CL 16:0_16:1_18:1_18:1

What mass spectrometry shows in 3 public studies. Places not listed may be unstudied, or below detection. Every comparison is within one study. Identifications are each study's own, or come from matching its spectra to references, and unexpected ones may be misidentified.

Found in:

* 1771 cells (Canis lupus familiaris); 1 study
* Abram cells (Canis lupus familiaris); 1 study
* Angus cells (Canis lupus familiaris); 1 study
* Bliley cells (Canis lupus familiaris); 1 study
* C2 cells (Canis lupus familiaris); 1 study
* CML6M cells (Canis lupus familiaris); 1 study
* CMT12 cells (Canis lupus familiaris); 1 study
* CMT27 cells (Canis lupus familiaris); 1 study
* CTAC cells (Canis lupus familiaris); 1 study
* D17 cells (Canis lupus familiaris); 1 study
* DH82 cells (Canis lupus familiaris); 1 study
* Den-HSA cells (Canis lupus familiaris); 1 study
* Gracie cells (Canis lupus familiaris); 1 study
* HMPOS cells (Canis lupus familiaris); 1 study
* Jones cells (Canis lupus familiaris); 1 study
* Kinsey cells (Canis lupus familiaris); 1 study
* Moresco cells (Canis lupus familiaris); 1 study
* OS24 cells (Canis lupus familiaris); 1 study
* OSA8 cells (Canis lupus familiaris); 1 study
* PARKS cells (Canis lupus familiaris); 1 study
* SB cells (Canis lupus familiaris); 1 study
* STSA-1 cells (Canis lupus familiaris); 1 study
* Tyler1 cells (Canis lupus familiaris); 1 study
* Tyler2 cells (Canis lupus familiaris); 1 study
* Yamane cells (Canis lupus familiaris); 1 study
* MIA PaCa-2 cells (Homo sapiens); 1 study

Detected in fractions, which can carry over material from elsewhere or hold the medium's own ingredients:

* skeletal muscle, mitochondria (Mus musculus); 1 study